ZEAMMB73_Zm00001d037770 (Phosphoribosylformylglycinamidine cyclo-ligase), Zea mays

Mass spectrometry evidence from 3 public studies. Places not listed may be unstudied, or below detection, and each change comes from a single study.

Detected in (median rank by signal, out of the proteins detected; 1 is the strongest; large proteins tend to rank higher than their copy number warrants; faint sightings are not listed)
- root [#680 of 2200 (1 study)]
- root (Zea mays with Herbaspirillum seropedicae) [#590 of 1000 (1 study)]
- leaf [#1200 of 1700 (1 study)]